## itgb1b.1 Integrin beta, Danio rerio

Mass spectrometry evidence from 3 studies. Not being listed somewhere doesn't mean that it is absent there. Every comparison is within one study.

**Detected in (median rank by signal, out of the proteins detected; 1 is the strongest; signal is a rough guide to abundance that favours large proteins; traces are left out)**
gastrointestinal tract  no. 320 of 1700 (1 study)
larval trunk  no. 1200 of 5700 (1 study)
atrium  no. 2900 of 5300 (1 study)
ventricle  no. 3300 of 5000 (1 study)